**Nuclear pore complex protein Nup98-Nup96 (NUP98) in Equus caballus [F6VXK5]**

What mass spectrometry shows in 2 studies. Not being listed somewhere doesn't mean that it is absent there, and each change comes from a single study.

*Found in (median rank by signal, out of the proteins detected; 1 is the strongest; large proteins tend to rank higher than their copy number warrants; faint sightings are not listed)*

• myofibroblasts; no. 2100 of 3200 (1 study)
• superficial digital flexor tendon; no. 2800 of 4600 (1 study)
• common digital extensor tendon; no. 2600 of 3800 (1 study)